# Adapter SH3BGRL (SH3BGRL) in Homo sapiens (entries 1 to 277 of 1111)

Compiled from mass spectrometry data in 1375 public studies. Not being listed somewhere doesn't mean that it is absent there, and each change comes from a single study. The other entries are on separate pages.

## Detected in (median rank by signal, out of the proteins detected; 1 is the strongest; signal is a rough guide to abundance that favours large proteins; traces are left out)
• mobilized peripheral blood CD34+ cells [rank 72 of 8300 (1 study)]
• leukemic stem/progenitor cells [rank 73 of 7800 (1 study)]
• femoral artery [rank 150 of 3600 (1 study)]
• MDA-MB-415 cells [rank 160 of 4000 (1 study)]
• outer foreskin [rank 65 of 600 (1 study)]
• teratoma [rank 160 of 3400 (1 study)]
• melanoma tumor [rank 140 of 2700 (1 study)]
• telencephalic organoids [rank 210 of 5900 (1 study)]
• microglia [rank 240 of 7200 (1 study)]
• reticulocytes [rank 100 of 1200 (1 study)]
• inner foreskin [rank 71 of 580 (1 study)]
• peripheral blood mononuclear cells [rank 250 of 5900 (5 studies, 130 to 860)]
• bone marrow reticulocytes [rank 140 of 1700 (1 study)]
• carotid artery [rank 160 of 2200 (1 study)]
• urinary bladder [rank 240 of 4600 (1 study)]
• monocyte-derived mature dendritic cells (Homo sapiens with Human alphaherpesvirus 1) [rank 230 of 3900 (1 study)]
• dermal interstitial fluid [rank 140 of 1300 (1 study)]
• monocyte-derived mature dendritic cells (Homo sapiens with Human alphaherpesvirus 2) [rank 240 of 3900 (1 study)]
• infrarenal aorta [rank 180 of 2300 (1 study)]
• vertebra [rank 290 of 5700 (1 study)]
• iPSC-derived midbrain dopaminergic neurons [rank 330 of 6800 (2 studies, 130 to 530)]
• mature monocyte-derived dendritic cells (Homo sapiens with human herpesvirus 1) [rank 260 of 3800 (1 study)]
• monocyte-derived mature dendritic cells [rank 280 of 3900 (1 study)]
• pancreatic ductal adenocarcinoma xenograft (Homo sapiens with Mus musculus) [rank 240 of 2800 (1 study)]
• double-positive cells [rank 340 of 5800 (1 study)]
• motor cortex [rank 260 of 3000 (1 study)]
• THP-1 cells (Homo sapiens with Mycobacterium marinum) [rank 260 of 3100 (1 study)]
• HD-MB03 cells [rank 310 of 4300 (2 studies, 190 to 430)]
• iPSC-derived microglia [rank 340 of 4800 (4 studies, 150 to 760)]
• colon submucosa/wall [rank 270 of 3000 (1 study)]
• chronic lymphocytic leukemia cells [rank 310 of 3800 (3 studies, 190 to 580)]
• lentoid bodies [rank 470 of 8700 (1 study)]
• mature monocyte-derived dendritic cells (Homo sapiens with human herpesvirus 2) [rank 310 of 3800 (1 study)]
• retinal pigment epithelium [rank 430 of 7100 (1 study)]
• CD4+CCR6+ T cells [rank 360 of 5000 (1 study)]
• pancreatic neuroendocrine neoplasm [rank 430 of 7000 (1 study)]
• skin organoid epidermis [rank 440 of 7100 (1 study)]
• aortic valve [rank 320 of 3800 (1 study)]
• trigeminal ganglion [rank 260 of 2300 (1 study)]
• mature monocyte-derived dendritic cells [rank 330 of 3800 (1 study)]
• uterine fluid [rank 260 of 2400 (1 study)]
• platelets [rank 310 of 3100 (7 studies, 160 to 570)]
• bone marrow [rank 350 of 3800 (2 studies, 330 to 370)]
• TT cells [rank 510 of 8100 (1 study)]
• blood neutrophils [rank 360 of 3800 (9 studies, middle half 310 to 480)]
• dental pulp stem cells [rank 380 of 4400 (1 study)]
• THP-1 cells [rank 390 of 4400 (19 studies, middle half 300 to 580)]
• jejunal mucosa [rank 470 of 6400 (1 study)]
• substantia nigra [rank 330 of 3200 (4 studies, 200 to 480)]
• AML cells [rank 460 of 6000 (3 studies, 180 to 650)]
• CD34+ hematopoietic stem/progenitor cells [rank 490 of 7000 (1 study)]
• iPSC-derived retinal pigment epithelium [rank 520 of 7600 (1 study)]
• SEM cells [rank 540 of 8100 (1 study)]
• cartilage chondrocytes [rank 330 of 3100 (1 study)]
• high-grade glioma [rank 360 of 3500 (2 studies, 310 to 400)]
• red blood cells [rank 140 of 550 (7 studies, 80 to 250)]
• frontal lobe [rank 330 of 3000 (1 study)]
• seminal vesicle [rank 260 of 1800 (1 study)]
• meningioma [rank 200 of 1100 (3 studies, 140 to 520)]
• articular chondrocytes [rank 390 of 4000 (2 studies, 330 to 450)]
• white blood cells [rank 280 of 2100 (2 studies, 210 to 360)]
• epidermis of skin equivalent [rank 370 of 3700 (1 study)]
• medulla oblongata [rank 340 of 2900 (1 study)]
• thyroid gland [rank 390 of 4000 (3 studies, 260 to 660)]
• Kasumi-1 cells [rank 420 of 4500 (3 studies, 350 to 560)]
• CD4+ T cells [rank 550 of 7700 (3 studies, 320 to 3300)]
• monocytes [rank 340 of 2900 (4 studies, 180 to 990)]
• blood platelets [rank 280 of 1900 (3 studies, 190 to 1100)]
• neutrophils [rank 360 of 3100 (4 studies, 130 to 420)]
• lymphoma cell lines [rank 620 of 9100 (1 study)]
• synovial fibroblasts [rank 420 of 4100 (2 studies, 270 to 560)]
• regulatory T cells [rank 370 of 3100 (1 study)]
• MV4-11 cells [rank 520 of 6300 (6 studies, 310 to 970)]
• mitral valve [rank 370 of 3000 (1 study)]
• iPSC-derived dopaminergic neurons [rank 640 of 8800 (1 study)]
• Hs68 cells [rank 240 of 1200 (1 study)]
• colorectal adenoma [rank 510 of 5200 (2 studies, 470 to 540)]
• pelvis [rank 520 of 5400 (1 study)]
• glomeruli [rank 440 of 3800 (2 studies, 360 to 530)]
• nasal secretions [rank 270 of 1400 (1 study)]
• ALL-SIL cells [rank 420 of 3300 (1 study)]
• lung microvascular endothelial cells [rank 490 of 4600 (1 study)]
• iPSC-derived macrophages [rank 490 of 4500 (4 studies, 150 to 2100)]
• CD3+ T cells [rank 400 of 3100 (1 study)]
• breast tumor [rank 410 of 3100 (8 studies, middle half 280 to 570)]
• LGG275 astrocytoma cells [rank 530 of 5300 (1 study)]
• LX-2 cells [rank 630 of 7300 (2 studies, 590 to 660)]
• KARPAS-45 cells [rank 420 of 3400 (1 study)]
• THP-1 macrophages [rank 420 of 3200 (11 studies, middle half 280 to 510)]
• liver metastasis [rank 620 of 7000 (1 study)]
• neurons [rank 570 of 5800 (1 study)]
• anus [rank 380 of 2600 (1 study)]
• hippocampal graft (Homo sapiens with Mus musculus) [rank 660 of 7600 (1 study)]
• U1 cells (Homo sapiens with Human immunodeficiency virus 1) [rank 610 of 6400 (1 study)]
• MFM223 and MDA-MB-231 cells [rank 640 of 6900 (1 study)]
• medulla-derived Silk-Ovarioids [rank 180 of 580 (1 study)]
• skull [rank 500 of 4200 (2 studies, 340 to 670)]
• conventional CD4+ T cells [rank 430 of 3000 (1 study)]
• tumor interstitial fluid [rank 290 of 1400 (2 studies, 200 to 380)]
• ME-1 cells [rank 600 of 5800 (1 study)]
• lymph node perfusate [rank 300 of 1500 (1 study)]
• monocyte-derived macrophages [rank 520 of 4300 (9 studies, middle half 200 to 870)]
• HMy2.C1R cells [rank 700 of 7700 (1 study)]
• glioblastoma [rank 480 of 3600 (7 studies, 240 to 1800)]
• Mono-Mac-6 cells [rank 620 of 6000 (1 study)]
• EA.hy926 cells [rank 710 of 7900 (2 studies, 520 to 900)]
• coronary artery [rank 240 of 880 (1 study)]
• prostate [rank 400 of 2500 (4 studies, 190 to 850)]
• SET-2 cells [rank 620 of 5900 (1 study)]
• jejunal enteroids [rank 670 of 6700 (1 study)]
• pancreatic tumor [rank 590 of 5100 (4 studies, 250 to 700)]
• neural progenitor cells [rank 630 of 5700 (5 studies, 190 to 1200)]
• UT-7 cells [rank 640 of 5900 (1 study)]
• WM239A cells [rank 700 of 7200 (1 study)]
• bone marrow leukemic blasts [rank 390 of 2200 (1 study)]
• skeletal muscle interstitial fluid [rank 160 of 380 (1 study)]
• skin [rank 410 of 2400 (14 studies, middle half 310 to 510)]
• MCF7-TR cells [rank 300 of 1300 (1 study)]
• melanoma [rank 720 of 7300 (3 studies, 480 to 2100)]
• medial ganglionic eminence [rank 230 of 760 (1 study)]
• skin mast cells [rank 460 of 2900 (1 study)]
• CD8+ T cells [rank 390 of 2100 (3 studies, 320 to 1300)]
• LN-229 cells [rank 280 of 1100 (1 study)]
• SeAx cells [rank 510 of 3500 (1 study)]
• kidney organoids [rank 530 of 3800 (2 studies, 270 to 800)]
• breast [rank 410 of 2300 (6 studies, 290 to 1100)]
• lung endothelial cells [rank 800 of 8500 (1 study)]
• PL-21 cells [rank 660 of 5700 (1 study)]
• NT2 cells [rank 680 of 6100 (2 studies, 460 to 890)]
• ocular surface [rank 350 of 1600 (1 study)]
• blood outgrowth endothelial cells [rank 810 of 8300 (1 study)]
• RCC4 cells [rank 700 of 6300 (1 study)]
• OCI-AML3 cells [rank 580 of 4300 (3 studies, 580 to 740)]
• cardiac endothelial cells [rank 810 of 8400 (1 study)]
• articular cartilage [rank 550 of 3800 (2 studies, 230 to 880)]
• monocyte-derived dendritic cells [rank 410 of 2100 (1 study)]
• buccal epithelial cells [rank 190 of 440 (1 study)]
• iPSC-derived podocytes [rank 520 of 3400 (1 study)]
• mural thrombus [rank 370 of 1700 (1 study)]
• nasal epithelium ALI culture [rank 590 of 4300 (1 study)]
• endothelial colony forming cells [rank 820 of 8300 (1 study)]
• peripheral blood leukocytes [rank 570 of 4100 (1 study)]
• olfactory neuroepithelial cells [rank 490 of 2900 (1 study)]
• thrombus [rank 430 of 2300 (1 study)]
• liver endothelial cells [rank 830 of 8400 (1 study)]
• lung adenocarcinoma cells [rank 680 of 5600 (3 studies, 400 to 2700)]
• meninges [rank 480 of 2800 (2 studies, 420 to 540)]
• tonsil [rank 550 of 3600 (2 studies, 540 to 560)]
• aortic smooth muscle cells [rank 660 of 5300 (1 study)]
• ovary [rank 550 of 3600 (2 studies, 470 to 630)]
• SIG-M5 cells [rank 700 of 5800 (1 study)]
• dermal fibroblasts [rank 700 of 5700 (9 studies, middle half 520 to 1400)]
• SK-N-BE(2) cells [rank 800 of 7600 (1 study)]
• CHME3 cells [rank 570 of 3800 (1 study)]
• tear fluid and conjunctival cells [rank 310 of 1100 (1 study)]
• blood [rank 260 of 760 (2 studies, 240 to 270)]
• differentiated neurons [rank 530 of 3200 (1 study)]
• stratum corneum [rank 550 of 3500 (1 study)]
• carotid atherosclerotic plaque [rank 510 of 3000 (2 studies, 430 to 590)]
• SaOS-2 cells [rank 680 of 5400 (2 studies, 490 to 880)]
• medulloblastoma [rank 820 of 7700 (2 studies, 760 to 870)]
• visceral adipose tissue [rank 440 of 2300 (3 studies, 360 to 1100)]
• mature scar [rank 350 of 1400 (1 study)]
• cortex-derived Silk-Ovarioids [rank 230 of 580 (1 study)]
• adipose tissue mast cells [rank 510 of 3000 (1 study)]
• Jurkat cells [rank 730 of 5900 (18 studies, middle half 610 to 950)]
• kidney endothelial cells [rank 870 of 8500 (1 study)]
• tear fluid [rank 460 of 2400 (7 studies, 170 to 950)]
• dental pulp [rank 280 of 870 (1 study)]
• paraganglioma [rank 560 of 3500 (1 study)]
• rectal cancer [rank 600 of 4000 (1 study)]
• lung [rank 550 of 3400 (9 studies, middle half 390 to 1000)]
• spleen [rank 540 of 3200 (1 study)]
• nasal epithelium ALI culture (Homo sapiens with Severe acute respiratory syndrome coronavirus 2) [rank 630 of 4300 (1 study)]
• skin dermal-epidermal junction [rank 290 of 920 (1 study)]
• naive T cells [rank 710 of 5400 (1 study)]
• cancer-associated fibroblasts [rank 790 of 6700 (2 studies, 420 to 1200)]
• ML-2 cells [rank 730 of 5800 (1 study)]
• gingival fibroblasts (Homo sapiens with Human alphaherpesvirus 1) [rank 690 of 5200 (1 study)]
• ovarian tumor [rank 830 of 7300 (3 studies, 830 to 860)]
• adrenal gland [rank 780 of 6300 (3 studies, 720 to 1200)]
• lung alveoli [rank 400 of 1700 (1 study)]
• U-937 cells [rank 680 of 4900 (7 studies, 210 to 1600)]
• appendix [rank 440 of 2000 (1 study)]
• leukocytes [rank 290 of 880 (1 study)]
• circulating osteoprogenitor cells [rank 520 of 2900 (1 study)]
• OCI-AML5 cells [rank 760 of 5900 (1 study)]
• skin tumor [rank 580 of 3500 (2 studies, 210 to 960)]
• cholangiocytes [rank 850 of 7500 (1 study)]
• bronchoalveolar lavage fluid [rank 370 of 1400 (4 studies, 160 to 620)]
• medulloblastoma tumor [rank 900 of 8300 (1 study)]
• gingival crevicular fluid (Homo sapiens with microbial community) [rank 490 of 2500 (1 study)]
• OCI cells [rank 530 of 2900 (1 study)]
• left atrium [rank 730 of 5300 (1 study)]
• KURAMOCHI cells [rank 720 of 5100 (1 study)]
• aortic endothelial cells [rank 790 of 6100 (2 studies, 630 to 950)]
• KG-1a cells [rank 780 of 6000 (1 study)]
• IGROV1 cells [rank 730 of 5200 (1 study)]
• vagina (microbial community with Homo sapiens) [rank 230 of 520 (1 study)]
• colon mucosa [rank 640 of 3700 (4 studies, 500 to 1100)]
• NB4 cells [rank 730 of 4900 (2 studies, 370 to 1100)]
• induced neurons [rank 810 of 5900 (5 studies, 230 to 1000)]
• colon [rank 700 of 4300 (8 studies, middle half 490 to 840)]
• LPS141 cells [rank 860 of 6600 (1 study)]
• kidney tubulointerstitium [rank 870 of 6800 (1 study)]
• cerebral organoids [rank 780 of 5400 (9 studies, middle half 560 to 890)]
• MNT-1 cells [rank 810 of 5800 (2 studies, 400 to 1200)]
• EOL-1 cells [rank 820 of 5900 (1 study)]
• patient-derived glioblastoma cells [rank 680 of 4100 (1 study)]
• HUVEC [rank 850 of 6300 (6 studies, 400 to 2900)]
• TEX cells [rank 880 of 6800 (1 study)]
• lateral ganglionic eminence [rank 300 of 770 (1 study)]
• BJ-5ta cells [rank 860 of 6400 (1 study)]
• vertebral bone marrow [rank 300 of 760 (1 study)]
• cardiac organoids [rank 780 of 5200 (2 studies, 560 to 1000)]
• glioblastoma tumor [rank 610 of 3100 (1 study)]
• MOLM-13 cells [rank 750 of 4800 (4 studies, 150 to 1200)]
• induced regulatory T cells [rank 640 of 3500 (1 study)]
• pancreatic islets [rank 740 of 4700 (3 studies, 360 to 1300)]
• right atrial appendage [rank 690 of 3900 (1 study)]
• brain microvascular endothelial cells [rank 760 of 4900 (5 studies, 670 to 1000)]
• right atrium [rank 790 of 5200 (2 studies, 640 to 950)]
• stem cell-derived islets [rank 750 of 4700 (1 study)]
• skin fibroblasts [rank 700 of 4100 (8 studies, middle half 620 to 810)]
• AC16 cells (Homo sapiens with Severe acute respiratory syndrome coronavirus 2) [rank 730 of 4400 (1 study)]
• cerebral cortex [rank 750 of 4600 (6 studies, 380 to 980)]
• exocrine pancreas [rank 840 of 5800 (2 studies, 780 to 890)]
• T24 cells [rank 860 of 6100 (2 studies, 580 to 1200)]
• SKM-1 cells [rank 870 of 6000 (1 study)]
• saliva [rank 300 of 740 (11 studies, middle half 240 to 330)]
• NT2-D1 cells [rank 780 of 4800 (1 study)]
• gingival crevicular fluid [rank 340 of 880 (1 study)]
• amniotic fluid cells [rank 470 of 1800 (3 studies, 310 to 1800)]
• ARPE-19 cells [rank 920 of 6600 (2 studies, 600 to 1200)]
• peripheral blood leukemia cells [rank 860 of 5600 (3 studies, 620 to 1300)]
• sonicate fluid [rank 490 of 1900 (2 studies, 150 to 840)]
• RS4;11 cells [rank 880 of 5800 (1 study)]
• neural stem cell spheroids [rank 590 of 2600 (1 study)]
• brain endothelial cells [rank 1100 of 8500 (1 study)]
• epidermal keratinocytes [rank 580 of 2500 (2 studies, 410 to 750)]
• naive B cells [rank 670 of 3300 (2 studies, 610 to 730)]
• colorectal tumor [rank 740 of 4000 (5 studies, 630 to 1100)]
• pheochromocytoma cells [rank 700 of 3600 (1 study)]
• umbilical cord blood [rank 550 of 2200 (1 study)]
• LOUCY cells [rank 710 of 3600 (1 study)]
• iPSC-derived cardiomyocytes [rank 790 of 4600 (6 studies, 500 to 2100)]
• head and neck squamous cell carcinoma tumor [rank 1100 of 9200 (1 study)]
• vestibular schwannoma [rank 270 of 530 (1 study)]
• memory T cells [rank 880 of 5500 (1 study)]
• lung tumor [rank 900 of 5700 (4 studies, 650 to 1400)]
• HSB-2 cells [rank 690 of 3300 (1 study)]
• HMEC-1 cells [rank 690 of 3300 (1 study)]
• sputum [rank 450 of 1400 (4 studies, 200 to 1000)]
• SK-N-SH cells (Homo sapiens with Severe acute respiratory syndrome coronavirus 2) [rank 820 of 4600 (1 study)]
• stem cell-derived cerebral organoids [rank 900 of 5600 (1 study)]
• astrocytes (Homo sapiens with Severe acute respiratory syndrome coronavirus 2) [rank 900 of 5600 (1 study)]
• mammary gland [rank 370 of 950 (1 study)]
• CD34+ bone marrow cells [rank 780 of 4100 (1 study)]
• MEG-01 cells [rank 1000 of 7300 (2 studies, 930 to 1200)]
• menstrual blood-derived mesenchymal stem cells [rank 440 of 1300 (1 study)]
• brain [rank 840 of 4700 (5 studies, 430 to 930)]
• iPSC-derived neural stem cells [rank 480 of 1500 (1 study)]
• endometrium [rank 780 of 4000 (1 study)]
• myoblasts [rank 720 of 3400 (1 study)]
• PEER cells [rank 720 of 3400 (1 study)]
• pelvis bone marrow [rank 920 of 5500 (1 study)]
• KGN cells [rank 790 of 4100 (3 studies, 500 to 980)]
• testicular peritubular cells [rank 630 of 2600 (2 studies)]
• neuroepithelial stem cells [rank 710 of 3200 (1 study)]
• valve interstitial cells [rank 1100 of 7600 (1 study)]
• KG-1 cells [rank 970 of 6000 (1 study)]
• Panc 10.05 cells [rank 930 of 5500 (1 study)]
• cardiac microtissue [rank 720 of 3300 (1 study)]
• astrocytes [rank 790 of 4000 (3 studies, 730 to 1100)]
• SUP-T1 cells [rank 650 of 2700 (2 studies, 480 to 830)]
• Merkel cell carcinoma xenograft tumor (Homo sapiens with Mus musculus) [rank 1300 of 11000 (1 study)]
• exocrine pancreas parenchyma [rank 620 of 2500 (1 study)]